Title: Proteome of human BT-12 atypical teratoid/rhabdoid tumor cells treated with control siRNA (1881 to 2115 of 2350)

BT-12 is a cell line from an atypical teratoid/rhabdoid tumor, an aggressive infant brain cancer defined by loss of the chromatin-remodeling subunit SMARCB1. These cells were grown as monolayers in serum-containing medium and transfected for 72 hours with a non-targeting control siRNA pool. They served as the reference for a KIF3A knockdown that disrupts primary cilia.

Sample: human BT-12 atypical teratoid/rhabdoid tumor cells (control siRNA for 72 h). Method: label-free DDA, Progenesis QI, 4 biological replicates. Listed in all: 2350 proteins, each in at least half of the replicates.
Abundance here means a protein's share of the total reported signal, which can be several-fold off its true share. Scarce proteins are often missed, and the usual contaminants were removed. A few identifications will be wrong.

MSI1 (RNA-binding protein Musashi homolog 1): 19 ppm; RHOG (Rho-related GTP-binding protein RhoG): 19 ppm; ABCF1 (ATP-binding cassette sub-family F member 1): 19 ppm; SYAP1 (Synapse-associated protein 1): 19 ppm; ARHGAP1 (Rho GTPase-activating protein 1): 19 ppm; STK24 (Serine/threonine-protein kinase 24): 19 ppm; SOAT1 (Sterol O-acyltransferase 1): 19 ppm; FLOT2 (Flotillin-2): 19 ppm; TMX2 (Thioredoxin-related transmembrane protein 2): 19 ppm; ITGA3 (Integrin alpha-3): 19 ppm.
VPS18 (Vacuolar protein sorting-associated protein 18 homolog): 19 ppm; TOR1AIP2 (Torsin-1A-interacting protein 2): 19 ppm; CHID1 (Chitinase domain-containing protein 1): 19 ppm; EIF4A2 (Eukaryotic initiation factor 4A-II): 19 ppm; SEC11A (Signal peptidase complex catalytic subunit SEC11A): 19 ppm; ATP6V1C1 (V-type proton ATPase subunit C 1): 19 ppm; RIOX2 (Ribosomal oxygenase 2): 18 ppm; SH3BGRL3 (SH3 domain-binding glutamic acid-rich-like protein 3): 18 ppm; SEMA3C (Semaphorin-3C): 18 ppm; STAM (Signal transducing adapter molecule 1): 18 ppm.
KIAA2013 (Uncharacterized protein KIAA2013): 18 ppm; THOC5 (THO complex subunit 5): 18 ppm; PPT2 (Lysosomal thioesterase PPT2): 18 ppm; CTPS2 (CTP synthase 2): 18 ppm; FAM3C (Protein FAM3C): 18 ppm; HAT1 (Histone acetyltransferase type B catalytic subunit): 18 ppm; CISD2 (CDGSH iron-sulfur domain-containing protein 2): 18 ppm; UNC93B1 (Protein unc-93 homolog B1): 18 ppm; PRPF6 (Pre-mRNA-processing factor 6): 18 ppm; NCKAP1 (Nck-associated protein 1): 18 ppm.
WDR3 (WD repeat-containing protein 3): 18 ppm; PFDN5 (Prefoldin subunit 5): 18 ppm; TIMM29 (Mitochondrial import inner membrane translocase subunit Tim29): 18 ppm; YTHDF3 (YTH domain-containing family protein 3): 18 ppm; SLC35A4 (SLC35A4 upstream open reading frame protein): 18 ppm; SPTAN1 (Spectrin alpha chain, non-erythrocytic 1): 18 ppm; DHX16 (Pre-mRNA-splicing factor ATP-dependent RNA helicase DHX16): 18 ppm; RAB3GAP1 (Rab3 GTPase-activating protein catalytic subunit): 18 ppm; GIGYF2 (GRB10-interacting GYF protein 2): 17 ppm; MBNL1 (Muscleblind-like protein 1): 17 ppm.
VPS16 (Vacuolar protein sorting-associated protein 16 homolog): 17 ppm; NDUFAF7 (Protein arginine methyltransferase NDUFAF7, mitochondrial): 17 ppm; NUDT12 (NAD-capped RNA hydrolase NUDT12): 17 ppm; DNPEP (Aspartyl aminopeptidase): 17 ppm; RIDA (2-iminobutanoate/2-iminopropanoate deaminase): 17 ppm; ASPH (Aspartyl/asparaginyl beta-hydroxylase): 17 ppm; MTM1 (Myotubularin): 17 ppm; EIF2B3 (Translation initiation factor eIF2B subunit gamma): 17 ppm; EMC4 (ER membrane protein complex subunit 4): 17 ppm; RBX1 (E3 ubiquitin-protein ligase RBX1): 17 ppm.
NLN (Neurolysin, mitochondrial): 17 ppm; DDX41 (Probable ATP-dependent RNA helicase DDX41): 17 ppm; EFR3B (Protein EFR3 homolog B): 17 ppm; UTP18 (U3 small nucleolar RNA-associated protein 18 homolog): 17 ppm; SRPK1 (SRSF protein kinase 1): 17 ppm; CUL3 (Cullin-3): 17 ppm; DDX10 (Probable ATP-dependent RNA helicase DDX10): 17 ppm; LACTB (Serine beta-lactamase-like protein LACTB, mitochondrial): 17 ppm; ANXA4 (Annexin A4): 16 ppm; ERMP1 (Endoplasmic reticulum metallopeptidase 1): 16 ppm.
LEO1 (RNA polymerase-associated protein LEO1): 16 ppm; FNTA (Protein farnesyltransferase/geranylgeranyltransferase type-1 subunit alpha): 16 ppm; SMARCC2 (SWI/SNF complex subunit SMARCC2): 16 ppm; UTP3 (Something about silencing protein 10): 16 ppm; SON (Protein SON): 16 ppm; POLR2A (DNA-directed RNA polymerase II subunit RPB1): 16 ppm; MYEF2 (Myelin expression factor 2): 16 ppm; RABGGTB (Geranylgeranyl transferase type-2 subunit beta): 16 ppm; INTS13 (Integrator complex subunit 13): 16 ppm; PUS7 (Pseudouridylate synthase 7 homolog): 16 ppm.
JAK1 (Tyrosine-protein kinase JAK1): 16 ppm; ANK1 (Ankyrin-1): 16 ppm; RBM17 (Splicing factor 45): 16 ppm; VAC14 (Protein VAC14 homolog): 16 ppm; HEBP1 (Heme-binding protein 1): 16 ppm; GAK (Cyclin-G-associated kinase): 16 ppm; TFB2M (Dimethyladenosine transferase 2, mitochondrial): 16 ppm; AAMP (Angio-associated migratory cell protein): 16 ppm; NRDC (Nardilysin): 16 ppm; DNAJC5 (DnaJ homolog subfamily C member 5): 16 ppm.
HAX1 (HCLS1-associated protein X-1): 16 ppm; MTARC2 (Mitochondrial amidoxime reducing component 2): 16 ppm; THOC1 (THO complex subunit 1): 16 ppm; GLA (Alpha-galactosidase A): 16 ppm; USP9X (Ubiquitin carboxyl-terminal hydrolase 9X): 16 ppm; SARS2 (Serine--tRNA ligase, mitochondrial): 15 ppm; DCPS (m7GpppX diphosphatase): 15 ppm; MRPL1 (Large ribosomal subunit protein uL1m): 15 ppm; CIAO2B (Cytosolic iron-sulfur assembly component 2B): 15 ppm; GCHFR (GTP cyclohydrolase 1 feedback regulatory protein): 15 ppm.
CRTAP (Cartilage-associated protein): 15 ppm; LRRC40 (Leucine-rich repeat-containing protein 40): 15 ppm; RNMT (mRNA cap guanine-N(7) methyltransferase): 15 ppm; RO60 (RNA-binding protein RO60): 15 ppm; RRM2 (Ribonucleoside-diphosphate reductase subunit M2): 15 ppm; TFAM (Transcription factor A, mitochondrial): 15 ppm; HEXIM1 (Protein HEXIM1): 15 ppm; FNDC3A (Fibronectin type-III domain-containing protein 3A): 15 ppm; NIFK (MKI67 FHA domain-interacting nucleolar phosphoprotein): 15 ppm; PTK2 (Focal adhesion kinase 1): 15 ppm.
RPA2 (Replication protein A 32 kDa subunit): 15 ppm; WDR74 (WD repeat-containing protein 74): 15 ppm; MPDU1 (Mannose-P-dolichol utilization defect 1 protein): 15 ppm; CHAMP1 (Chromosome alignment-maintaining phosphoprotein 1): 15 ppm; TRPV4 (Transient receptor potential cation channel subfamily V member 4): 15 ppm; PPIG (Peptidyl-prolyl cis-trans isomerase G): 15 ppm; PQBP1 (Polyglutamine-binding protein 1): 15 ppm; PFN2 (Profilin-2): 15 ppm; WDR5 (WD repeat-containing protein 5): 15 ppm; OAS3 (2'-5'-oligoadenylate synthase 3): 15 ppm.
APOL2 (Apolipoprotein L2): 15 ppm; EHD1 (EH domain-containing protein 1): 15 ppm; IMP3 (U3 small nucleolar ribonucleoprotein protein IMP3): 15 ppm; DDX56 (Probable ATP-dependent RNA helicase DDX56): 15 ppm; TOR1A (Torsin-1A): 14 ppm; MTA2 (Metastasis-associated protein MTA2): 14 ppm; GGH (Gamma-glutamyl hydrolase): 14 ppm; ATAD3B (ATPase family AAA domain-containing protein 3B): 14 ppm; SPRYD7 (SPRY domain-containing protein 7): 14 ppm; GCLM (Glutamate--cysteine ligase regulatory subunit): 14 ppm.
UBE2I (SUMO-conjugating enzyme UBC9): 14 ppm; ASH2L (Set1/Ash2 histone methyltransferase complex subunit ASH2): 14 ppm; ATP6V1E1 (V-type proton ATPase subunit E 1): 14 ppm; MCCC1 (Methylcrotonoyl-CoA carboxylase subunit alpha, mitochondrial): 14 ppm; LSG1 (Large subunit GTPase 1 homolog): 14 ppm; UMPS (Uridine 5'-monophosphate synthase): 14 ppm; SLC30A1 (Proton-coupled zinc antiporter SLC30A1): 14 ppm; RAD21 (Double-strand-break repair protein rad21 homolog): 14 ppm; TBL1X (F-box-like/WD repeat-containing protein TBL1X): 14 ppm; MRPL50 (Large ribosomal subunit protein mL50): 14 ppm.
DKC1 (H/ACA ribonucleoprotein complex subunit DKC1): 14 ppm; OSBP (Oxysterol-binding protein 1): 14 ppm; CCN1 (CCN family member 1): 14 ppm; NAA10 (N-alpha-acetyltransferase 10): 14 ppm; DENND4C (DENN domain-containing protein 4C): 14 ppm; SEMA3A (Semaphorin-3A): 14 ppm; HPSE (Heparanase): 14 ppm; CRK (Adapter molecule crk): 14 ppm; CDC123 (Translation initiation factor eIF2 assembly protein): 14 ppm; NIF3L1 (NIF3-like protein 1): 14 ppm.
AGPAT1 (1-acyl-sn-glycerol-3-phosphate acyltransferase alpha): 14 ppm; HMOX1 (Heme oxygenase 1): 14 ppm; FASTKD1 (FAST kinase domain-containing protein 1, mitochondrial): 14 ppm; PRKRA (Interferon-inducible double-stranded RNA-dependent protein kinase activator A): 14 ppm; TOM1 (Target of Myb1 membrane trafficking protein): 14 ppm; VBP1 (Prefoldin subunit 3): 14 ppm; QRSL1 (Glutamyl-tRNA(Gln) amidotransferase subunit A, mitochondrial): 13 ppm; SNTB2 (Beta-2-syntrophin): 13 ppm; ZFPL1 (Zinc finger protein-like 1): 13 ppm; AP3B1 (AP-3 complex subunit beta-1): 13 ppm.
VARS2 (Valine--tRNA ligase, mitochondrial): 13 ppm; RPRD1B (Regulation of nuclear pre-mRNA domain-containing protein 1B): 13 ppm; ALDH16A1 (Aldehyde dehydrogenase family 16 member A1): 13 ppm; DOCK7 (Dedicator of cytokinesis protein 7): 13 ppm; PUDP (Pseudouridine-5'-phosphatase): 13 ppm; LACTB2 (Endoribonuclease LACTB2): 13 ppm; OGFOD3 (2-oxoglutarate and iron-dependent oxygenase domain-containing protein 3): 13 ppm; SNX3 (Sorting nexin-3): 13 ppm; BABAM2 (BRISC and BRCA1-A complex member 2): 13 ppm; QSOX2 (Sulfhydryl oxidase 2): 13 ppm.
NPTN (Neuroplastin): 13 ppm; TBCE (Tubulin-specific chaperone E): 13 ppm; DDX54 (ATP-dependent RNA helicase DDX54): 13 ppm; ANKHD1 (Ankyrin repeat and KH domain-containing protein 1): 13 ppm; ACAD10 (Acyl-CoA dehydrogenase family member 10): 13 ppm; IFIT1 (Antiviral innate immune response effector IFIT1): 13 ppm; ELP3 (Elongator complex protein 3): 13 ppm; CDS2 (Phosphatidate cytidylyltransferase 2): 13 ppm; VPS45 (Vacuolar protein sorting-associated protein 45): 13 ppm; TAP2 (Antigen peptide transporter 2): 13 ppm.
ODR4 (Protein odr-4 homolog): 13 ppm; GNPAT (Dihydroxyacetone phosphate acyltransferase): 13 ppm; TM9SF1 (Transmembrane 9 superfamily member 1): 12 ppm; ARF5 (ADP-ribosylation factor 5): 12 ppm; GALK1 (Galactokinase): 12 ppm; PDS5A (Sister chromatid cohesion protein PDS5 homolog A): 12 ppm; GNL2 (Nucleolar GTP-binding protein 2): 12 ppm; EXOSC6 (Exosome complex component MTR3): 12 ppm; GCA (Grancalcin): 12 ppm; NADK2 (NAD kinase 2, mitochondrial): 12 ppm.
B3GAT3 (Galactosylgalactosylxylosylprotein 3-beta-glucuronosyltransferase 3): 12 ppm; CDC23 (Cell division cycle protein 23 homolog): 12 ppm; SEL1L (Protein sel-1 homolog 1): 12 ppm; GNAI3 (Guanine nucleotide-binding protein G(i) subunit alpha-3): 12 ppm; EIF5 (Eukaryotic translation initiation factor 5): 12 ppm; RCOR1 (REST corepressor 1): 12 ppm; NFU1 (NFU1 iron-sulfur cluster scaffold homolog, mitochondrial): 12 ppm; RMND1 (Required for meiotic nuclear division protein 1 homolog): 12 ppm; ASCC3 (Activating signal cointegrator 1 complex subunit 3): 12 ppm; PARP9 (Protein mono-ADP-ribosyltransferase PARP9): 12 ppm.
SCG2 (Secretogranin-2): 12 ppm; NHLRC2 (NHL repeat-containing protein 2): 12 ppm; POLR1A (DNA-directed RNA polymerase I subunit RPA1): 12 ppm; PTPN23 (Tyrosine-protein phosphatase non-receptor type 23): 12 ppm; MID1 (E3 ubiquitin-protein ligase Midline-1): 12 ppm; SMPD4 (Sphingomyelin phosphodiesterase 4): 12 ppm; QTRT2 (Queuine tRNA-ribosyltransferase accessory subunit 2): 12 ppm; KLC2 (Kinesin light chain 2): 12 ppm; TMX3 (Protein disulfide-isomerase TMX3): 12 ppm; ZC3H7B (Zinc finger CCCH domain-containing protein 7B): 12 ppm.
LLGL1 (Lethal(2) giant larvae protein homolog 1): 12 ppm; COPZ1 (Coatomer subunit zeta-1): 12 ppm; P3H1 (Prolyl 3-hydroxylase 1): 12 ppm; SART1 (U4/U6.U5 tri-snRNP-associated protein 1): 12 ppm; HMOX2 (Heme oxygenase 2): 12 ppm; BMS1 (Ribosome biogenesis protein BMS1 homolog): 12 ppm; BCKDHA (2-oxoisovalerate dehydrogenase subunit alpha, mitochondrial): 12 ppm; SELENOT (Thioredoxin reductase-like selenoprotein T): 12 ppm; SEC24A (Protein transport protein Sec24A): 12 ppm; WDR11 (WD repeat-containing protein 11): 12 ppm.
RINT1 (RAD50-interacting protein 1): 12 ppm; UBE4A (Ubiquitin conjugation factor E4 A): 12 ppm; RHOF (Rho-related GTP-binding protein RhoF): 12 ppm; VKORC1L1 (Vitamin K epoxide reductase complex subunit 1-like protein 1): 12 ppm; FAM114A2 (Protein FAM114A2): 12 ppm; FLAD1 (FAD synthase): 12 ppm; DYNC1LI2 (Cytoplasmic dynein 1 light intermediate chain 2): 12 ppm; UBE2G1 (Ubiquitin-conjugating enzyme E2 G1): 12 ppm; RCC1L (RCC1-like G exchanging factor-like protein): 11 ppm; EGFR (Epidermal growth factor receptor): 11 ppm.
MSH6 (DNA mismatch repair protein Msh6): 11 ppm; BAX (Apoptosis regulator BAX): 11 ppm; UBQLN4 (Ubiquilin-4): 11 ppm; REXO2 (Oligoribonuclease, mitochondrial): 11 ppm; PAWR (PRKC apoptosis WT1 regulator protein): 11 ppm; BIN1 (Myc box-dependent-interacting protein 1): 11 ppm; CMAS (N-acylneuraminate cytidylyltransferase): 11 ppm; IFIT3 (Interferon-induced protein with tetratricopeptide repeats 3): 11 ppm; DCAF7 (DDB1- and CUL4-associated factor 7): 11 ppm; LOXL2 (Lysyl oxidase homolog 2): 11 ppm.
TMEM126A (Transmembrane protein 126A): 11 ppm; CAST (Calpastatin): 11 ppm; MARCHF5 (E3 ubiquitin-protein ligase MARCHF5): 11 ppm; RFC5 (Replication factor C subunit 5): 11 ppm; ARMCX3 (Armadillo repeat-containing X-linked protein 3): 11 ppm.